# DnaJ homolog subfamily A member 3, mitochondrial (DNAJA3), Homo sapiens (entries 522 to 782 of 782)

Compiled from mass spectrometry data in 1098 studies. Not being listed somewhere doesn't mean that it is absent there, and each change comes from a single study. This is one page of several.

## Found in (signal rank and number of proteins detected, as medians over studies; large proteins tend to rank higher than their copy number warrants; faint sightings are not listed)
- Tig120 fibroblasts	#2000 of 3500 (1 study)
- ECRF24 cells	#2000 of 3300 (1 study)
- T-ALL cells	#3000 of 7500 (1 study)
- ACHN cells	#2000 of 3400 (1 study)
- tumor	#2800 of 6200 (1 study)
- H226 cells	#2000 of 3100 (1 study)
- TIG-3 cells	#2900 of 6700 (1 study)
- H460 cells	#2400 of 4800 (2 studies, 1300 to 3600)
- colon mucosa	#2200 of 4100 (2 studies, 2100 to 2400)
- vertebra	#2600 of 5700 (1 study)
- SK-MEL-239 cells	#2400 of 4700 (1 study)
- skin-derived mast cells	#2200 of 4100 (1 study)
- SEM cells	#3200 of 8100 (1 study)
- imBMEP-A cells	#2100 of 3500 (1 study)
- skin organoid epidermis	#3000 of 7100 (1 study)
- Huh-7 Lunet cells	#1800 of 2700 (1 study)
- DAOY cells	#2700 of 5900 (2 studies, 1900 to 3600)
- U251 cells	#2900 of 6600 (2 studies, 2400 to 3400)
- HFFF2 cells	#2900 of 6700 (1 study)
- A549 cells (Homo sapiens with Influenza B virus)	#2600 of 5300 (1 study)
- patient-derived glioblastoma cells	#2300 of 4100 (1 study)
- testis	#2700 of 5700 (1 study)
- lung	#3000 of 7300 (4 studies, 2400 to 4400)
- OMM2.5 cells	#2100 of 3400 (1 study)
- dermal microvascular endothelial cells	#2900 of 6700 (2 studies, 2700 to 3100)
- ERα-CALUX cells	#2500 of 4700 (1 study)
- TEX cells	#3000 of 6800 (1 study)
- hESC-derived organoids	#3000 of 7200 (1 study)
- pancreatic tumor epithelium	#2000 of 3200 (1 study)
- NCI-H1975 cells	#2700 of 5500 (2 studies, 2100 to 3200)
- RCC4 cells	#2900 of 6300 (1 study)
- OE19 cells	#2100 of 3200 (1 study)
- pancreatic cancer cell lines	#2200 of 3500 (1 study)
- hepatic stellate cells	#2900 of 6400 (1 study)
- embryoid bodies	#3100 of 7200 (1 study)
- iPSC-derived retinal pigment epithelium	#3200 of 7600 (1 study)
- temporal lobe	#2200 of 3800 (1 study)
- bronchial epithelial cells (Homo sapiens with Severe acute respiratory syndrome-related coronavirus)	#2700 of 5400 (1 study)
- activated CD4+ T cells	#2200 of 3400 (1 study)
- dermal fibroblasts	#2800 of 5800 (6 studies, 1400 to 3300)
- liver sinusoidal endothelial cells	#3000 of 6800 (1 study)
- neural progenitor cells	#3200 of 7300 (3 studies, 2600 to 3500)
- osteoblasts	#3100 of 7100 (1 study)
- Caki-1 cells	#2200 of 3400 (1 study)
- OCI-Ly1 cells	#3300 of 7900 (1 study)
- vertebra bone marrow	#2800 of 5400 (1 study)
- medulloblastoma tumor	#3400 of 8300 (1 study)
- pancreatic stellate cells	#2400 of 4200 (1 study)
- induced hepatocytes	#2900 of 5900 (1 study)
- SNU-423 cells	#3100 of 6600 (1 study)
- SK-MEL-147 cells	#3400 of 8000 (1 study)
- luminal progenitor cells	#2900 of 5800 (1 study)
- THP-1 cells (Homo sapiens with Mycobacterium marinum)	#2100 of 3100 (1 study)
- brainstem organoids	#2100 of 3000 (1 study)
- OKF6/TERT1 cells	#2500 of 4100 (1 study)
- induced regulatory T cells	#2300 of 3500 (1 study)
- cartilage chondrocytes	#2100 of 3100 (1 study)
- iPSC-derived midbrain dopaminergic neurons	#3200 of 6800 (2 studies, 2900 to 3500)
- Panc 10.05 cells	#2900 of 5500 (1 study)
- peripheral blood mononuclear cells	#3000 of 6100 (4 studies, 1300 to 4000)
- esophagus	#3000 of 5900 (2 studies, 2100 to 3900)
- placental villi (Homo sapiens with Zika virus)	#2200 of 3200 (1 study)
- bladder cancer cell lines	#2700 of 4900 (1 study)
- intermediate monocytes	#2500 of 4100 (1 study)
- cultured breast cell line	#3300 of 6900 (1 study)
- ChiPS4 cells	#2400 of 3900 (1 study)
- ARPE-19 cells	#3200 of 6600 (2 studies, 2700 to 3700)
- iPSC-derived cortical neurons	#2900 of 5500 (2 studies, 2300 to 3600)
- HMEC-1 cells	#2300 of 3300 (1 study)
- diffuse intrinsic pontine glioma cells	#2500 of 3800 (1 study)
- microglia	#3400 of 7200 (1 study)
- nasal epithelium ALI culture (Homo sapiens with Severe acute respiratory syndrome coronavirus 2)	#2600 of 4300 (1 study)
- CD4+CCR6+ T cells	#2800 of 5000 (1 study)
- anterior lens capsule	#3000 of 5500 (1 study)
- bronchial epithelial cells (Homo sapiens with Severe acute respiratory syndrome coronavirus 2)	#3000 of 5400 (1 study)
- cortical organoids	#3000 of 5500 (2 studies, 2600 to 3300)
- dermal lymphatic endothelial cells	#2800 of 4600 (1 study)
- skin	#2800 of 4800 (3 studies, 2400 to 3200)
- stem cell-derived cardiomyocyte aggregates	#2600 of 4000 (1 study)
- pancreatic duct-like organoids	#3000 of 5200 (2 studies, 2900 to 3000)
- colon	#2700 of 4400 (3 studies, 2100 to 3000)
- nasal epithelium ALI culture	#2700 of 4300 (1 study)
- iPSC-derived midbrain progenitor cells	#3400 of 6700 (1 study)
- coronary artery smooth muscle cells	#2700 of 4000 (1 study)
- SiHa cells (Homo sapiens with Human papillomavirus type 16)	#2700 of 3900 (1 study)
- SCaBER cells	#3100 of 5400 (1 study)
- tonsil	#3000 of 5000 (1 study)
- LX-2 cells	#3700 of 7300 (2 studies, 2100 to 5200)
- transplanted colon organoids	#2900 of 4700 (1 study)
- differentiated neural progenitor cells	#3300 of 5900 (1 study)
- THP-1 macrophages (Homo sapiens with Vaccinia virus)	#3700 of 7200 (1 study)
- BT40 cells	#2900 of 4600 (1 study)
- intracellular in epithelial cells (Pseudomonas aeruginosa with Homo sapiens)	#2800 of 4200 (1 study)
- A673 cells	#3300 of 5900 (2 studies, 2400 to 4300)
- iPSC-derived neuronal cells	#3800 of 7600 (1 study)
- NCI-H1568 cells	#3700 of 7200 (1 study)
- brain organoids (Homo sapiens with Oropouche virus)	#3200 of 5200 (1 study)
- pluripotent stem cell-derived neurons	#2800 of 4100 (1 study)
- melanoma	#3400 of 6100 (2 studies, 3300 to 3500)
- midbrain organoids	#3500 of 6300 (1 study)
- HFFF-TERT fibroblasts (Homo sapiens with Vaccinia virus)	#3700 of 6900 (2 studies, 3400 to 3900)
- HFFF-TERT fibroblasts	#3700 of 6900 (2 studies, 3500 to 3900)
- mesenchymal stem cells	#3600 of 6300 (3 studies, 1400 to 4300)
- H9 embryonic stem cells	#3100 of 4600 (1 study)
- HFFF-TERT fibroblasts (Homo sapiens with human cytomegalovirus)	#3500 of 5800 (1 study)
- iPSC-derived neural cells	#4200 of 8300 (1 study)
- Ewing sarcoma cells	#4000 of 7300 (1 study)
- Burkitt lymphoma tumor	#3200 of 4900 (1 study)
- MOLT-4 cells	#3500 of 5600 (2 studies, 3200 to 3700)
- double-positive cells	#3500 of 5800 (1 study)
- MRC-5 cells (Homo sapiens with Simian adenovirus Y25 with Severe acute respiratory syndrome coronavirus 2)	#3600 of 5900 (1 study)
- cancer-associated fibroblasts	#3900 of 6700 (2 studies, 3000 to 4800)
- JeKo-1 cells	#3600 of 5500 (1 study)
- pelvis bone marrow	#3600 of 5500 (1 study)
- neurons	#3700 of 5800 (1 study)
- HaCaT cells (Homo sapiens with Human alphaherpesvirus 1)	#3700 of 5800 (1 study)
- MRC-5 cells	#3800 of 5900 (1 study)
- pleura	#3700 of 5500 (1 study)
- foreskin fibroblasts	#4300 of 7200 (1 study)
- fibroblasts (Homo sapiens with Murine respirovirus)	#4400 of 7300 (1 study)
- exocrine pancreas parenchyma	#4000 of 5900 (1 study)
- head and neck squamous cell carcinoma tumor	#5100 of 9200 (1 study)
- IMR-90 cells	#4700 of 7500 (1 study)
- mammary xenograft tumor (Homo sapiens with Mus musculus)	#4900 of 8100 (1 study)
- pancreatic neuroendocrine neoplasm	#4700 of 7000 (1 study)
- LM2 cells	#4900 of 7400 (1 study)
- iPSC-derived astrocytes (Homo sapiens with JC polyomavirus)	#5300 of 7600 (1 study)

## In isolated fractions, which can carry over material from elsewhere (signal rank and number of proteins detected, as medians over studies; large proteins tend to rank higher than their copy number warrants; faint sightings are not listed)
- HEK293T cells, mitochondria	#350 of 2800 (3 studies, 130 to 520)
- HAP1 cells, mitochondria	#350 of 2700 (1 study)
- K562 cells, mitochondria	#390 of 3100 (1 study)
- PC-3 cells, membranes	#500 of 4600 (1 study)
- HCT116 cells, mitochondria	#340 of 1900 (2 studies, 300 to 390)
- HEK293 cells, polysome fractions 9-10	#430 of 2900 (1 study)
- HEK293 cells, mitochondria	#460 of 2900 (7 studies, 99 to 520)
- HEK293 cells, polysome fractions 11-20	#420 of 2300 (1 study)
- U2OS cells, mitochondria	#410 of 2100 (1 study)
- MOLM-13 cells, mitochondria	#440 of 2100 (1 study)
- K562 cells, mitochondria soluble fraction	#460 of 2200 (1 study)
- U2OS cells, chromatin	#600 of 3600 (2 studies, 580 to 630)
- K562 cells, lysosomal insoluble fraction	#660 of 3600 (1 study)
- NCI-H358 cells in decellularized lung scaffold, extracellular matrix extract (Homo sapiens with Rattus norvegicus)	#610 of 3000 (1 study)
- HepG2 cells, mitochondria	#470 of 1700 (1 study)
- HCT116 cells, nucleus	#710 of 3500 (2 studies, 660 to 760)
- 16HBE14o- cells, microvesicles	#780 of 3800 (1 study)
- foreskin fibroblasts, nucleus	#890 of 4500 (1 study)
- pancreatic cancer cell lines, nucleus	#740 of 2800 (1 study)
- engineered vascular tissue, ECM-enriched extract (guanidine)	#1300 of 7800 (1 study)
- HEK293 cells, Sarkosyl-soluble fraction	#830 of 3300 (1 study)
- glioblastoma cells, mitochondria-associated membranes	#1200 of 7500 (1 study)
- iPSC-derived cardiac fibroblast matrix, decellularized extracellular matrix	#1100 of 5700 (1 study)
- K562 cells, mitochondria insoluble fraction	#780 of 2700 (1 study)
- HEK293F cells, microsomes	#920 of 3500 (1 study)
- retinal pigment epithelium, mitochondria-enriched fraction	#1000 of 4100 (1 study)
- RPMI 8226 cells, cell surface	#960 of 3400 (1 study)
- HEK293 cells, chromatin	#1100 of 4500 (1 study)
- HEK293 cells, nucleoplasm	#1100 of 4000 (1 study)
- U2OS cells, mitochondria-enriched membranes	#1100 of 3900 (1 study)
- angular gyrus, sarkosyl-insoluble fraction	#1600 of 7500 (1 study)
- SK-N-AS cells, plasma membrane	#1300 of 4400 (1 study)
- LAPC-4 cells, extracellular vesicles	#1500 of 5600 (1 study)
- cerebral cortex, synaptoneurosomes	#1500 of 5400 (1 study)
- metastatic melanoma tissue, extracellular vesicles	#1700 of 6000 (1 study)

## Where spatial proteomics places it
- mitochondrion	U2OS cells, NCI-H1568 cells, NCI-H1975 cells, NCI-H2009 cells, Flp-In 293 cells, MRC-5 cells, fibroblasts, HFFF2 cells, liver, HEK293 cells, SGBS adipocytes, iNeurons, iPSC-CMs, A549 cells

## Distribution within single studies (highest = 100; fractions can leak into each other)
- SK-BR-3 cells 100, LCC2 cells 66, HCC1569 cells 64, HCC70 cells 61, down to HCC1187 cells 43
- HCC1419 cells 100, MDA-MB-157 cells 67, T47D cells 65, HCC38 cells 64, down to HCC1143 cells 40
- hepatocytes 100, Kupffer cells 11, hepatic stellate cells 11, liver sinusoidal endothelial cells 7
- induced pluripotent stem cells 100, embryoid bodies 91, foreskin fibroblasts 55
- EBV B lymphoblastoid cells cell surface 100, BV-173 cells cell surface 61, RS4;11 cells cell surface 46, SEM cells cell surface 42, down to BEL-1 cells cell surface 24
- HL-60 cells 100, SD-1 cells 72, ME-1 cells 63, MM6 cells 61, down to Kasumi-1 cells 28
- SK-MEL-3 cells 100, SK-MEL-1 cells 88, SH-4 cells 78, A375 cells 73, down to RPMI-7951 cells 44
- SU.86.86 cells 100, KYSE-270 cells 68, TT cells 50, COR-L24 cells 19
- NUGC cells 100, MKN cells 47
- HepG2 cells 100, HuH-1 cells 94, HLE cells 90, PLC/PRF/5 cells 85, down to SNU-387 cells 47
- K562 cells 100, MCF7 cells 90, SK-MEL-2 cells 77, Jurkat cells 62, down to SK-MEL-147 cells 44
- AsPC-1 cells 100, SW1990 cells 89, PANC-1 cells 45, Panc 10.05 cells 31, down to HPAC cells 19
- PH5CM-LTb1 cells 100, HepG2 cells 98, HuH-1 cells 92, PH5CH-LTm cells 90, down to SNU-387 cells 46
- NCI-H1437 cells culture medium 100, NCI-H1975 cells culture medium 41, NCI-H23 cells culture medium 31
- NOMO-1 cells 100, K562 cells 68, MOLM-16 cells 41
- MCF10A cells 100, BT-549 cells 41, MDA-MB-231 cells 29
- fractions of HEK293T cells: whole 100, SEC61b-positive ER membrane vesicles 63, microsomes 51
- fractions of MDA-MB-231 cells: motile vesicles 100, blebbisomes 43, large extracellular vesicles 23, small extracellular vesicles 2

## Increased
- 22Rv1 prostate cancer cells vs benign RWPE-1 cells, both in MEM [human 22Rv1 prostate cancer cells vs human RWPE-1 benign prostate epithelial cells]: 2× (n=3)
- adipogenic differentiation (14 days) vs undifferentiated [human bone marrow-derived mesenchymal stromal cells expanded in culture]: 2.3× (n=5)
- paraquat (100 µM, 24 h) vs untreated [primary human brain microvascular endothelial cells]: 2.8× (n=3)
- 96 h after BCR stimulation vs before stimulation [primary chronic lymphocytic leukemia B cells from peripheral blood of patients, cultured ex vivo]: 1.8× (n=6)
- primary colorectal cancer tumour vs normal colon tissue [formalin-fixed paraffin-embedded tissue from colorectal cancer patients]: 1.6× (n=16)
- colorectal adenocarcinoma vs matched benign colonic mucosa [colorectal adenocarcinoma tissue of colorectal cancer patients vs colonic mucosa of colorectal cancer patients]: 1.5× (n=15)
- 60 days of differentiation vs undifferentiated stem cells [human neocortex-derived neuroepithelial stem cell cultures]: 1.8× (n=3)
- 90 days of differentiation vs undifferentiated stem cells [human neocortex-derived neuroepithelial stem cell cultures]: 1.8× (n=3)
- 120 days of differentiation vs undifferentiated stem cells [human neocortex-derived neuroepithelial stem cell cultures]: 1.5× (n=2)
- rosiglitazone vs solvent control [adipocytes differentiated in culture from stromal vascular fraction cells of human subcutaneous adipose tissue]: 2.8× (n=7)
- STIL vs FOXJ1-negative epithelium [laser-microdissected epithelial cells from human fallopian tube lesions and high-grade serous carcinoma]: 1.7× (n=8)
- 40 µM berberine vs DMSO control [human HCT116 colon cancer cells]: 2.1× (n=3, technical repeats)
- hypoxia (1% O2, 1 week) vs normoxia (21% O2) [human HEK293 wild-type cells]: 2.1× (n=3)
- HCMV infection (72 h) vs mock, in wild-type cells [human HFF-1 foreskin fibroblasts]: 1.8× (n=4)
- HCMV infection (72 h) vs mock, in ZAP knockout cells [human HFF-1 foreskin fibroblasts]: 1.6× (n=4)
- PHLDA1 silencing vs control shRNA [human IMR-32 neuroblastoma cells stably transduced with shRNA lentivirus]: 2.8× (n=5)
- Inflachromene (5 days) vs untreated [proliferative early-passage human IMR90 lung fibroblasts]: 1.6× (n=3)
- day 60 vs day 5 of maturation, wild type [human iPSC-derived cardiomyocytes]: 2.2× (n=3)
- day 60 vs day 5 of maturation, cTnC D65A mutant [human iPSC-derived cardiomyocytes]: 3.1× (n=3)
- day 13 of differentiation vs day 0 iPSCs [human Ff-I01 iPSCs differentiated into hepatocyte-like cells in 2D culture]: 1.5× (n=3)
- day 17 of differentiation vs day 0 iPSCs [human Ff-I01 iPSCs differentiated into hepatocyte-like cells in 2D culture]: 2.9× (n=2)
- day 21 of differentiation vs day 0 iPSCs [human Ff-I01 iPSCs differentiated into hepatocyte-like cells in 2D culture]: 1.7× (n=3)
- chromophobe renal cell carcinoma tumour vs adjacent healthy kidney tissue [adjacent non-tumour kidney tissue from patients with chromophobe renal cell carcinoma]: 1.7× (n=10)
- differentiation day 4 (96 h) vs proliferating myoblasts (day -1) [immortalized human KM155C25 skeletal muscle satellite cells]: 1.3× (n=3)
- hepatocellular carcinoma vs intrahepatic cholangiocarcinoma on normal liver [fresh-frozen tumour tissue from patients with liver or bile duct cancers]: 2.4× (n=6)
- LNCaP prostate cancer cells vs benign RWPE-1 cells, both in MEM [human LNCaP prostate cancer cells vs human RWPE-1 benign prostate epithelial cells]: 2.5× (n=3)
- E14 (1 µM, 18 h) vs DMSO [human MM.1S multiple myeloma cells]: 2× (n=4)
- day 59 duct-like organoids vs day 13 pancreatic progenitors [pancreatic cells differentiated in vitro from human embryonic stem cell line HUES8]: 1.7× (n=3)
- retinoic acid in 10% FBS for 6 days vs undifferentiated [human SH-SY5Y neuroblastoma cells]: 2× (n=3)
- differentiation for 10 days vs undifferentiated, wild type [human SH-SY5Y neuroblastoma cells]: 1.7× (n=3)
- MVA infection with cytosine arabinoside (12 h) vs mock-infected (12 h) [PMA-differentiated human THP-1 macrophages]: 1.3× (n=2)
- H2O2 (60 min) vs untreated [chromatin fraction of human U2OS cells]: 1.7× (n=4)
- TBXT-inhibiting DARPin D4 vs control DARPin E3_5, both with non-targeting sgRNA [human UM-Chor1 chordoma cells expressing Cas9]: 1.6× (n=3)

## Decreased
- 24 h after induction vs uninduced, both DMSO vehicle [chromatin fraction of human BLaER1 cells]: 1.7× (n=3)
- BT-549 triple-negative breast cancer cells vs non-tumorigenic MCF-10A cells [human BT-549 breast cancer cells vs human MCF-10A breast epithelial cells]: 2.3× (n=9)
- TWS119 (7 µmol/L) vs DMSO [chronically stimulated human primary CD8+ T cells expanded in culture]: 1.7× (n=3)
- day 43 vs day 0 of differentiation [human cerebral organoids derived from stem cells]: 1.3× (n=4)
- day 70 vs day 0 of differentiation [human cerebral organoids derived from stem cells]: 1.4× (n=4)
- day 120 vs day 0 of differentiation [human cerebral organoids derived from stem cells]: 1.3× (n=4)
- embryoid body differentiation vs undifferentiated stem cells [embryoid bodies differentiated from human HS980 embryonic stem cells vs human HS980 embryonic stem cells]: 1.4× (n=3)
- COX6B1 knockout vs wild type [human HEK293 cells]: 1.6× (n=3)
- MG132 vs DMSO in cysteine-free medium [human HEK293T cells]: 1.9× (n=4)
- MLN4924 vs DMSO in cysteine-free medium [human HEK293T cells]: 2.1× (n=4)
- day 12 of hepatogenic differentiation vs day 0 undifferentiated [human induced pluripotent stem cells undergoing hepatogenic differentiation]: 1.6× (n=4)
- ionizing radiation-induced senescence vs proliferating cells [human hTERT RPE-1 retinal pigment epithelial cells]: 1.5× (n=4)
- induced hepatocytes vs iPSCs, both control [induced hepatocytes differentiated from human iPSCs in culture vs human induced pluripotent stem cells]: 1.5× (n=5)
- Ngn2-induced neurons (18 days) vs hiPSCs [human hiPSC-derived Ngn2-induced neurons vs human hiPSCs]: 1.6× (n=2)
- day 1 vs day 0 of neuronal differentiation [H9 human embryonic stem cells differentiating into induced neurons by NGN2 induction]: 1.5× (n=2)
- day 2 vs day 0 of neuronal differentiation [H9 human embryonic stem cells differentiating into induced neurons by NGN2 induction]: 1.7× (n=2)
- day 4 vs day 0 of neuronal differentiation [H9 human embryonic stem cells differentiating into induced neurons by NGN2 induction]: 1.9× (n=2)
- day 6 vs day 0 of neuronal differentiation [H9 human embryonic stem cells differentiating into induced neurons by NGN2 induction]: 2.3× (n=2); this study has 3 more such comparisons
- day 4 of differentiation vs day 0 iPSCs [human Ff-I01 iPSCs differentiated into hepatocyte-like cells in 2D culture]: 1.3× (n=2)
- apical-out suspension culture vs Matrigel culture, both in differentiation medium for 6 days [human jejunal enteroids derived from adult stem cells]: 1.6× (n=4)
- MYLIP knockdown vs non-targeting control [lysosomes isolated by Lyso-IP from human K562 CRISPRi cells (total lysosomal extract)]: 1.4× (n=3)
- lymphocyte-rich hepatocellular carcinoma vs adjacent normal tissue [formalin-fixed paraffin-embedded liver tissue from patients with hepatocellular carcinoma]: 1.6× (n=13)
- severe alcohol-related hepatitis vs healthy liver [RIPA-insoluble protein fraction of human liver tissue]: 1.7× (n=11)
- day 15 of differentiation vs day 0, wild type [human LUHMES cells differentiated towards neurons in culture]: 2.6× (n=3)
- TGF-β1 (10 days) vs untreated [human MCF10A cells]: 1.3× (n=2)
- TR-57 (150 nM, 48 h) vs DMSO vehicle [human MDA-MB-231 triple-negative breast cancer cells]: 1.6× (n=11)
- MDA-MB-231 triple-negative breast cancer cells vs non-tumorigenic MCF-10A cells [human MDA-MB-231 breast cancer cells vs human MCF-10A breast epithelial cells]: 3.4× (n=9)
- day 3 vs day 0 of neuronal induction, 2D culture [human ReNcell neural stem cells differentiated into neurons]: 1.4× (n=2)
- retinoic acid (7 days) vs vehicle [human SH-SY5Y neuroblastoma cells]: quantified only in vehicle 7 d (n=3)
- differentiated vs undifferentiated, wild type [human SH-SY5Y neuroblastoma cells]: 1.6× (n=3)
- 500 nM decitabine vs untreated [human SKOV3-IP1 ovarian cancer cells]: 1.8× (n=3)
- hypoxia vs normoxia, both at pH 7.4 [human SW1222 colorectal cancer cells]: 1.5× (n=3)

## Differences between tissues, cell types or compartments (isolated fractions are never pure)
- density fraction 7 (mitochondria-enriched EVs) vs fraction 4 (endo-lysosomal-enriched EVs) [extracellular vesicles isolated by density gradient from postmortem brain tissue of individuals with Alzheimer's disease]: 5.8× higher (n=8)
- immune-enriched vs tumor-enriched cellular neighborhood [archival FFPE triple-negative breast cancer tissue, laser-microdissected cellular neighborhoods]: 1.6× lower (n=4)
- nucleus vs cytosol, resting cells [Homo sapiens CD4+ T cells]: 6.7× higher (n=3)
- nucleus vs cytoplasm in mock-infected cells [Homo sapiens cultured cells]: 7.7× higher (n=4)
- fibroblasts vs iPSCs [Homo sapiens]: 1.7× lower (n=3)
- nuclear vs cytoplasmic fraction, mock-infected [Homo sapiens foreskin fibroblasts]: 4× higher (n=3)
- microsomes vs cell lysate [human HEK293T cells expressing cleavable epitope-tagged SEC61b]: 2× lower (n=3)
- hepatic stellate cells vs hepatocytes [Homo sapiens]: 8.8× lower (n=3)
- liver sinusoidal endothelial cells vs hepatocytes [Homo sapiens]: 12× lower (n=3)
- MoVes vs small EVs [extracellular vesicles from human MDA-MB-231 breast cancer cells]: 44× higher (n=3)
- nucleus vs whole cell input [human neural stem cells]: 1.7× higher (n=4)
- nucleus vs cytosol [human neural stem cells]: 1.6× higher (n=4)
- PC3 vs 22RV1 cells, both vehicle controls in full medium [Homo sapiens]: 2.5× lower (n=2)
- RS4;11 B-ALL cells vs EBV B lymphoblastoid cells [Homo sapiens cell surface]: 2.2× lower (n=3)
- SCC-25 cells vs HSC-6 cells [Homo sapiens]: 2.5× lower (n=3)